## Mus musculus Pyridoxine-5'-phosphate oxidase (Pnpo)

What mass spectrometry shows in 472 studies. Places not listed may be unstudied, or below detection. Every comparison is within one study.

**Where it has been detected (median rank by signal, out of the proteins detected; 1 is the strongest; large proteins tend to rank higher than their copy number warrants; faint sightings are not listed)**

- midbrain	no. 640 of 5100 (1 study)
- femur	no. 770 of 6200 (1 study)
- liver	no. 680 of 4600 (92 studies, middle half 460 to 1000)
- orthotopic ovarian tumor	no. 330 of 930 (1 study)
- Paneth cells (Mus musculus with Salmonella enterica)	no. 740 of 4600 (1 study)
- Paneth cells	no. 750 of 4600 (1 study)
- pelvis	no. 870 of 6100 (1 study)
- late 1-cell embryo	no. 900 of 5200 (2 studies, 820 to 990)
- forearm bone	no. 1000 of 6400 (1 study)
- hepatocytes	no. 950 of 5300 (4 studies, 190 to 3800)
- large intestine	no. 1100 of 7300 (1 study)
- glomerulus	no. 1100 of 6300 (3 studies, 930 to 2100)
- MII oocytes	no. 1000 of 5200 (2 studies, 930 to 1100)
- reticulocytes	no. 630 of 2000 (1 study)
- gonadal adipose tissue	no. 1100 of 6400 (1 study)
- bone marrow	no. 990 of 4400 (4 studies, 620 to 1500)
- primary hepatocytes	no. 1000 of 4900 (2 studies, 170 to 1900)
- pancreatic beta cells	no. 800 of 2700 (2 studies, 290 to 1300)
- spinal cord	no. 930 of 3500 (3 studies, 860 to 1500)
- spleen	no. 1400 of 7500 (9 studies, middle half 960 to 1700)
- late 2-cell embryo	no. 1200 of 5200 (2 studies, 1000 to 1400)
- neuroblastoma tumor	no. 1600 of 8200 (2 studies, 650 to 2500)
- small intestine	no. 1300 of 6000 (2 studies, 1300 to 1400)
- pancreas	no. 1500 of 7400 (2 studies, 1400 to 1600)
- right atrium	no. 1300 of 5500 (2 studies)
- cerebellum	no. 1400 of 5500 (9 studies, middle half 1100 to 1700)
- stomach	no. 1600 of 7700 (3 studies, 1300 to 2500)
- visceral adipose tissue	no. 1500 of 6300 (2 studies, 360 to 2600)
- intestine	no. 1500 of 6000 (4 studies, 340 to 2500)
- induced regulatory T cells	no. 1200 of 3800 (1 study)
- jejunum	no. 1400 of 5400 (3 studies, 1200 to 1800)
- cerebral cortex	no. 1600 of 6600 (9 studies, middle half 1600 to 2300)
- kidney tubules	no. 1500 of 6100 (2 studies, 1400 to 1700)
- subcutaneous adipose tissue	no. 1600 of 6200 (2 studies, 620 to 2700)
- brown adipose tissue	no. 1600 of 5600 (6 studies, 730 to 3400)
- hypothalamus	no. 1300 of 3900 (9 studies, middle half 810 to 1400)
- proximal colon	no. 1700 of 5900 (1 study)
- pancreatic epithelial cells	no. 1600 of 5400 (1 study)
- aorta	no. 1500 of 4400 (3 studies, 1300 to 2200)
- left atrium	no. 1600 of 5300 (2 studies, 1400 to 1800)
- cortex	no. 1400 of 4200 (3 studies, 1200 to 1900)
- intestinal crypts	no. 1400 of 4100 (1 study)
- subcutaneous white adipose tissue	no. 1700 of 6100 (3 studies, 1300 to 2300)
- calvaria	no. 1500 of 4600 (1 study)
- kidney	no. 1600 of 5200 (24 studies, middle half 1200 to 2100)
- cecum	no. 1500 of 4200 (1 study)
- ventral tegmental area	no. 940 of 1700 (1 study)
- pancreatic islets	no. 1800 of 5900 (5 studies, 1200 to 3100)
- oocytes and preimplantation embryos	no. 1200 of 2600 (1 study)
- splenic red pulp macrophages	no. 1900 of 6400 (1 study)
- striatum	no. 1900 of 5700 (7 studies, 910 to 3100)
- lung	no. 1900 of 6000 (16 studies, middle half 1500 to 2300)
- CGR8 cells	no. 1900 of 6000 (1 study)
- cultured microglia	no. 2100 of 7000 (1 study)
- oocytes	no. 1500 of 3600 (4 studies, 670 to 2300)
- epididymal white adipose tissue	no. 1700 of 4800 (5 studies, 1200 to 2800)
- leukemia stem cells	no. 2000 of 6100 (2 studies, 1000 to 2900)
- brain	no. 2000 of 5800 (35 studies, middle half 1600 to 2400)
- nucleus accumbens	no. 1900 of 5400 (1 study)
- mast cells	no. 2100 of 6600 (1 study)
- thoracic aorta	no. 2300 of 7900 (1 study)
- right ventricle	no. 1900 of 4900 (3 studies, 1800 to 2300)
- blastocyst	no. 1900 of 5200 (2 studies, 900 to 2900)
- left ventricle	no. 1900 of 4900 (4 studies, 1500 to 2900)
- hippocampus	no. 1900 of 4900 (27 studies, middle half 1500 to 2500)
- bone marrow inflammatory monocytes	no. 2200 of 6700 (1 study)
- sciatic nerve	no. 2200 of 6400 (5 studies, 1700 to 2900)
- reprogrammed hepatocytes	no. 1700 of 3800 (1 study)
- BMA3.1A7 cells	no. 2000 of 5500 (1 study)
- rectus femoris muscle	no. 1500 of 2700 (1 study)
- distal colon	no. 2200 of 6000 (1 study)
- primary neurons	no. 2700 of 9200 (1 study)
- preosteoclasts	no. 2100 of 5600 (1 study)
- skeletal muscle	no. 1800 of 3800 (7 studies, 850 to 3300)
- intestinal epithelial cells	no. 2500 of 7300 (1 study)
- immortalized bone marrow-derived macrophages	no. 2200 of 5700 (2 studies)
- AML cells	no. 2200 of 5600 (1 study)
- fetal liver HSPCs	no. 1800 of 3800 (1 study)
- ileum	no. 2300 of 6100 (1 study)
- heart	no. 2000 of 4500 (23 studies, middle half 1300 to 2400)
- renal proximal tubule cells	no. 1400 of 2000 (1 study)
- peritoneal exudate cells	no. 2100 of 4700 (1 study)
- prostate	no. 1700 of 3100 (2 studies, 1500 to 1900)
- adipose tissue	no. 2500 of 6500 (1 study)
- forepaw	no. 1800 of 3500 (1 study)
- sperm	no. 2100 of 4600 (2 studies, 1400 to 2800)
- blood progenitor cells	no. 2900 of 8300 (1 study)
- submandibular gland	no. 2000 of 3900 (1 study)
- microglia	no. 2500 of 6100 (8 studies, middle half 2100 to 3200)
- quadriceps muscle	no. 2100 of 4200 (2 studies, 1500 to 2600)
- sublingual gland	no. 2000 of 3900 (1 study)
- olfactory bulb	no. 2300 of 5200 (2 studies, 880 to 3700)
- mini-oocytes	no. 2500 of 6000 (1 study)
- Ba/F3 cells	no. 2400 of 5700 (1 study)
- heart left ventricle	no. 1900 of 3500 (2 studies, 1800 to 2000)
- peritoneal mast cells	no. 2300 of 4700 (1 study)
- colon	no. 2300 of 4800 (7 studies, 2000 to 3400)
- retina	no. 2300 of 4600 (6 studies, 910 to 3200)
- spermatogonia	no. 2900 of 7300 (1 study)
- spleen T cells	no. 2000 of 3300 (1 study)
- cardiomyocytes	no. 2600 of 5800 (2 studies, 2000 to 3200)
- thalamus	no. 3200 of 8800 (1 study)
- pancreatic cancer cells	no. 2900 of 7100 (1 study)
- blood myeloid cells	no. 2700 of 6000 (1 study)
- corpus callosum	no. 2500 of 5100 (2 studies, 2400 to 2600)
- forebrain	no. 3000 of 7600 (1 study)
- small intestine epithelium	no. 2300 of 4200 (2 studies, 1700 to 2800)
- peripheral nerve	no. 1900 of 2900 (1 study)
- podocytes	no. 3100 of 7400 (1 study)
- marginal zone B cells	no. 2500 of 4900 (1 study)
- splenic marginal zone B cells	no. 2500 of 4900 (1 study)
- back skin	no. 2200 of 3600 (1 study)
- glomeruli	no. 3600 of 9700 (1 study)
- T cells	no. 2800 of 5700 (2 studies, 1700 to 3800)
- CD8+ T cells	no. 3000 of 6900 (8 studies, middle half 2700 to 4400)
- kidney glomerulus	no. 3400 of 8800 (1 study)
- RAW264.7 cells	no. 2500 of 4500 (2 studies, 1500 to 3400)
- colon (Mus musculus with Citrobacter rodentium)	no. 2600 of 4700 (1 study)
- soleus muscle	no. 2500 of 4500 (4 studies, 1700 to 3200)
- activated splenocytes	no. 2700 of 5000 (1 study)
- dorsal root ganglion	no. 3500 of 8800 (2 studies, 2800 to 4200)
- peritoneal macrophages	no. 3100 of 6800 (1 study)
- γδT17 cells	no. 3000 of 6100 (1 study)
- diaphragm	no. 3000 of 6100 (1 study)
- frontal cortex	no. 2800 of 5400 (2 studies, 2400 to 3200)
- CD4+ T cells	no. 3200 of 7100 (7 studies, 1800 to 4100)
- pluripotent stem cells	no. 3200 of 7000 (1 study)
- naive CD4+ T cells	no. 2400 of 3800 (1 study)
- gastrocnemius muscle	no. 2500 of 4100 (3 studies, 2100 to 2800)
- synovial fluid cells	no. 2200 of 3100 (1 study)
- hematopoietic progenitor cells	no. 3200 of 6600 (1 study)
- lymph node T cells	no. 3300 of 7000 (1 study)
- bone marrow-derived macrophages	no. 3000 of 5600 (4 studies, 2000 to 3800)
- cardiac outflow tract	no. 3100 of 6200 (1 study)
- full-grown oocytes	no. 2600 of 4200 (1 study)
- immortalized macrophages	no. 2800 of 4900 (1 study)
- embryonic stem cells	no. 2900 of 5000 (15 studies, middle half 2700 to 3100)
- prefrontal cortex	no. 2900 of 5100 (3 studies, 2900 to 3300)
- ovary	no. 3400 of 6900 (2 studies, 2700 to 4200)
- thymus	no. 3700 of 7900 (2 studies)
- gastruloids	no. 3000 of 5000 (1 study)
- activated CD4+ T cells	no. 2800 of 4400 (1 study)
- colon epithelial cells	no. 3500 of 6800 (1 study)
- B cells	no. 3300 of 6000 (1 study)
- BV-2 cells	no. 3400 of 6200 (3 studies, 2800 to 3400)
- brain endothelial cells	no. 3600 of 7200 (1 study)
- neural stem cells	no. 3300 of 6000 (2 studies, 1800 to 4800)
- embryonic fibroblasts	no. 3400 of 6200 (6 studies, 2400 to 5000)
- hippocampal neurons	no. 3700 of 7300 (2 studies, 2800 to 4700)
- activated B cells	no. 3900 of 7800 (2 studies, 3600 to 4100)
- lineage-negative bone marrow cells	no. 2800 of 4000 (1 study)
- spermatocytes	no. 3700 of 7000 (1 study)
- cultured hippocampal neurons	no. 3000 of 4400 (1 study)
- lung neutrophils	no. 2900 of 4200 (1 study)
- embryonic cerebral cortex	no. 3600 of 6200 (2 studies, 3500 to 3600)
- cancer-associated fibroblasts	no. 3400 of 5500 (1 study)
- J774A.1 cells	no. 3600 of 5900 (1 study)
- IMG microglial cells	no. 4100 of 7700 (2 studies, 3900 to 4200)
- LM3 cells	no. 3500 of 5800 (1 study)
- testis	no. 4600 of 9600 (2 studies, 4500 to 4700)
- E0771 cells	no. 3800 of 6000 (1 study)
- lung adenocarcinoma cells	no. 3600 of 5500 (1 study)
- spleen B cells	no. 3800 of 5900 (2 studies, 3500 to 4100)
- Th17 cells	no. 3900 of 6000 (1 study)
- gonadal white adipocytes	no. 4400 of 7600 (1 study)
- cortical neurons	no. 4700 of 7700 (2 studies, 3600 to 5700)
- Th2 cells	no. 4700 of 7200 (2 studies, 4600 to 4700)
- spinal cord macrophages	no. 5100 of 8400 (1 study)
- hippocampal graft (Homo sapiens with Mus musculus)	no. 4900 of 7600 (1 study)
- Neuro-2a cells	no. 4900 of 7200 (2 studies, 4700 to 5100)
- posterior presomitic mesoderm	no. 4900 of 7400 (1 study)
- anterior presomitic mesoderm	no. 5000 of 7500 (1 study)
- Hepa 1-6 cells	no. 5300 of 7800 (1 study)
- somites	no. 5200 of 7500 (1 study)
- MIN6 cells	no. 5800 of 8300 (1 study)

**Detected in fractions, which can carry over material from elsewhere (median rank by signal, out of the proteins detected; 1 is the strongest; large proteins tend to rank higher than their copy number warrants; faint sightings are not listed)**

- liver, post-nuclear supernatant	no. 390 of 3800 (1 study)
- liver, mitochondria	no. 440 of 2000 (1 study)
- gonadal white adipocytes, culture medium	no. 880 of 6900 (1 study)
- liver, cytoplasm	no. 900 of 6600 (1 study)
- primary hepatocytes, culture medium	no. 600 of 2900 (1 study)
- liver, membranes	no. 820 of 3500 (1 study)
- bone marrow, cytoplasm	no. 1500 of 7300 (1 study)
- mesothelial cells, cytosol	no. 1100 of 4200 (1 study)
- cortical neuron neurites, neurites	no. 1200 of 4500 (1 study)
- brown adipose tissue, mitochondria	no. 1200 of 4300 (1 study)
- bone marrow neutrophils, neutrophil extracellular traps	no. 1300 of 4600 (1 study)
- hippocampus, cytosol	no. 1600 of 7800 (1 study)
- cerebral cortex, cytosol	no. 1800 of 8200 (1 study)
- stem cells, chromatin	no. 1300 of 4300 (1 study)
- cortical neuron soma, soma	no. 1600 of 5800 (1 study)
- bone marrow, membranes	no. 2500 of 8500 (1 study)

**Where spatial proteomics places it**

- cytoplasm	liver

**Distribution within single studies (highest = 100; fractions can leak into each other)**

- liver 100, kidney 47, brain 44
- kidney 100, lung 76, spleen 58, thymus 30
- late 1-cell embryo 100, MII oocytes 81, 4-cell embryo 77, late 2-cell embryo 73, down to blastocyst 24
- microglia 100, cultured microglia 42, BV-2 cells 27
- liver 100, kidney 38, brain 30
- liver 100, heart 72, kidney 69, brain 65, down to small intestine 34
- dorsal spinal cord 100, sciatic nerve 50, dorsal root ganglion 38, paw skin 10
- fractions of neural stem cells: cytosol 100, whole 55, nucleus 25

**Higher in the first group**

- mTOR inhibitor (5 days) vs normal E4.5 — single pre-implantation mouse embryos — 1.9x (n=4)
- 4 weeks vs 1 week of age — brain of C57BL/6J mice — 2.7x (n=9)
- actinomycin D vs DMSO in anti-CD3-stimulated cells (4 h) — in vitro-differentiated OT-I effector cytotoxic T lymphocytes from mouse splenocytes — 2.9x (n=4)
- day 3 vs day 0 of reprogramming, wild-type — mouse embryonic fibroblasts and early iPSC colonies during reprogramming with Yamanaka factors — 4.8x (n=3)
- day 3 vs day 0 of reprogramming, CYLD-deficient — mouse embryonic fibroblasts and early iPSC colonies during reprogramming with Yamanaka factors — 4.6x (n=3)
- Lonp1 siRNA knockdown (48 h) vs non-targeting siRNA — immortalized mouse embryonic fibroblasts — quantified only in LONP1 KD (n=3)
- Ssbp1 knockout vs control — ultrapure mitochondria isolated from hearts of 11-week-old mice — 2.4x (n=5)
- Ssbp1 knockout vs control — ultrapure mitochondria isolated from hearts of 17-week-old mice — 2.9x (n=5)
- differentiated enterocyte-like state (Wnt inhibition with IWP-2) vs crypt-like state (Wnt stimulation with CHIR99021) — mini-gut organoids grown from mouse Lgr5+ intestinal stem cells in Matrigel — 2.6x (n=3)
- differentiated (Wnt inhibition, IWP-2) vs crypt-like (Wnt stimulation, CHIR99021) — mini-gut organoids grown in Matrigel from mouse Lgr5+ intestinal stem cells — 2.6x (n=3)
- 4 weeks vs 1 week of age — kidney of C57BL/6J mice — 2.1x (n=10)
- 4 weeks vs 1 week of age — liver of C57BL/6J mice — 1.9x (n=10)
- liver-specific Lonp1 knockout vs wild type — liver of mice — 1.7x (n=3)
- HCC recurrence vs no recurrence — distant normal liver tissue of mice with hepatocellular carcinoma — 1.6x (n=7)
- IgE and IL-4 vs untreated — cultured primary mouse mast cells — 1.8x (n=4)
- IL-4 and IL-33 vs untreated — cultured primary mouse mast cells — 1.8x (n=4)
- IgE, IL-4 and IL-33 vs untreated — cultured primary mouse mast cells — 1.7x (n=4)
- tirapazamine-resistant subline (kept in 5 µM tirapazamine) vs parental line — mouse MH22a hepatoma cells — 1.5x (n=3)
- 4F mini-oocytes (day 21) vs in vivo fully grown oocytes — oocyte-like cells (mini-oocytes) induced in culture from mouse embryonic stem cells vs fully grown oocytes collected from ovaries of mice — 1.6x (n=3)
- postnatal day 5 vs day 2 — oocytes isolated from mouse ovaries — 1.5x (n=6)
- beta-cell Vps41 knockout vs floxed control — pancreatic islets of female mice — 2x (n=3)
- beta-cell Atg7 knockout vs littermate control — islets of Langerhans from young adult mice — 1.4x (n=3)
- round spermatids vs late diplotene spermatocytes — sorted male germ cells from mouse testis — 2.3x (n=3)
- 14-week-old vs 4-week-old females — sciatic nerve of C57BL/6J mice — 1.7x (n=3)
- cold (5 °C) vs thermoneutral (30 °C), 3 weeks — subcutaneous white adipose tissue of male C57BL/6J mice — 1.5x (n=5)

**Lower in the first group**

- 8-cell embryo vs 4-cell embryo — mouse oocytes and preimplantation embryos — 1.7x (n=3)
- Compound 27 Elovl1 inhibitor (7 days) vs vehicle — membrane fraction of bone marrow cells from INR leukemic mice co-cultured with bone marrow endothelial cells — 3x (n=3)
- CD3/CD28 stimulation for 48 h vs not stimulated, Foxk1 knockout — CD8+ T cells from wild-type mice — 2.2x (n=4)
- germ-free vs conventional microbiota — cecum of adult female C57BL/6J mice — 2.6x (n=7)
- wild-type C. rodentium-attached cells (6 dpi) vs uninfected — EpCAM+ colonic epithelial cells sorted from distal colon of C57BL/6 mice — 3x (n=3)
- CRM12 C. rodentium-attached cells (6 dpi) vs uninfected — EpCAM+ colonic epithelial cells sorted from distal colon of C57BL/6 mice — 3.2x (n=3)
- CYLD-deficient vs wild-type, day 3 of reprogramming — mouse embryonic fibroblasts and early iPSC colonies during reprogramming with Yamanaka factors — 1.7x (n=3)
- CYLD-deficient vs wild-type, day 4 of reprogramming — mouse embryonic fibroblasts and early iPSC colonies during reprogramming with Yamanaka factors — 2.3x (n=3)
- serum/LIF steady state vs 2iL ground state — mouse E14Tg2a embryonic stem cells — 1.5x (n=3)
- 4 weeks high-fat diet then 4 weeks chow vs 8 weeks regular chow — epididymal visceral white adipose tissue of mice — 3.7x (n=5)
- 72 h vs 0 h — mouse embryonic stem cell-derived gastruloids — 1.6x (n=3)
- 96 h vs 0 h — mouse embryonic stem cell-derived gastruloids — 2.2x (n=3)
- 120 h vs 0 h — mouse embryonic stem cell-derived gastruloids — 1.6x (n=3)
- Kras G12D induction (doxycycline 24 h) vs uninduced — organic phase (non-RNA-bound) protein fraction (OOPS) of mouse iKras pancreatic ductal adenocarcinoma cells — 2.2x (n=8)
- LPS (6 h) vs untreated — immortalized mouse macrophages (wild type) — 2x (n=3)
- LPS (24 h) vs untreated — immortalized mouse macrophages (wild type) — 2.2x (n=3)
- LPS (24 h) vs untreated, in MARCKS knockout cells — immortalized mouse macrophages with CRISPR MARCKS knockout — 2.5x (n=3)
- wild-type Citrobacter rodentium infection vs uninfected — intestinal epithelial cells isolated from the colon of mice — 1.6x (n=2)
- AML1-ETO-driven vs MLL-AF9-driven leukemia — leukemia stem cell-enriched GFP+Kit+ bone marrow cells from mice transplanted with LSK cells transduced with an oncogene — 2.3x (n=4)
- DEN-induced tumor vs nontumor tissue of DEN-treated mice — mitochondria isolated from liver of adult C3H/HeJ mice — 2.1x (n=9)
- Mettl9 knockout vs wild type — neural stem cells differentiated in culture from mouse E14 embryonic stem cells — 1.5x (n=3)
- 24 h 2D culture of primary hepatocytes vs whole liver — primary hepatocytes isolated from liver of adult male C57BL/6NTac mice and 2D-cultured vs liver of adult male C57BL/6NTac mice — 1.8x (n=8)
- treated vs untreated — proximal colon of mice — 1.7x (n=8)
- Psmb7 knockout vs ROSA control knockout, both stimulated with LPS — RAW264.7-Dox-Cas9 mouse macrophage cells with Cas9 induced by doxycycline — 5.3x (n=3)
- LPS vs untreated, in ROSA control knockout cells — RAW264.7-Dox-Cas9 mouse macrophage cells with Cas9 induced by doxycycline — 1.9x (n=3)
- early diplotene vs late pachytene spermatocytes — sorted male germ cells from mouse testis — 2.1x (n=3)
- 4 weeks vs 1 week of age — spleen of C57BL/6J mice — 3x (n=10)

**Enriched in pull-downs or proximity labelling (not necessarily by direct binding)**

- TH-Cre;Rosa26-TurboID biotinylated-protein pull-down vs wild-type without TurboID — streptavidin pull-downs from brainstem of adult mice — quantified only in TurboID mice (n=3)
- APEX2 labeling vs APEX2-negative control — streptavidin pull-downs from striatum of adult mice with APEX2 expressed in dopaminergic neurons — quantified only in Str APEX2 (n=4)

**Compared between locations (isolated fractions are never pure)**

- isolated brain endothelial cells vs full brain tissue — Mus musculus — 3.5x lower (n=4)
- distal vs proximal colon epithelium — Mus musculus — 1.8x lower (n=4)
- dorsal spinal cord vs dorsal root ganglia — Mus musculus — 2.6x higher (n=6)
- kidney vs liver, ZT10 — Mus musculus nuclear extract — 4x lower (n=3)
- Lgr5-high cells vs Lgr5-low cells — Mus musculus — 1.6x lower (n=12)
- liver vs brain — Mus musculus — 2.3x higher (n=2)
- liver vs brain — Mus musculus — 3.3x higher (n=2)
- lung vs liver, ZT10 — Mus musculus nuclear extract — 4.8x lower (n=3)
- nucleus vs cytosol — mouse neural stem cells — 3.8x lower (n=4)
- thymus vs spleen — Mus musculus — 2.2x lower (n=3)

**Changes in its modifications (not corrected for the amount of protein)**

- S164 phosphorylation (Q91XF0): EPO vs untreated, wild-type JAK2 — mouse Ba/F3 pro-B cells expressing JAK2 — 1.8x higher (n=4)
- S241 phosphorylation (Q91XF0): 32 °C vs 37 °C, both in 350 mOsm/l medium — quiescent primary lung fibroblasts from mice, grown to confluence in culture — 1.4x higher (n=2)
- Y157 phosphotyrosine (Q91XF0): Fgfr2 lacking exon 18 vs full-length Fgfr2 — mouse NMuMG mammary epithelial cells stably expressing the indicated construct — 2.1x higher (n=3)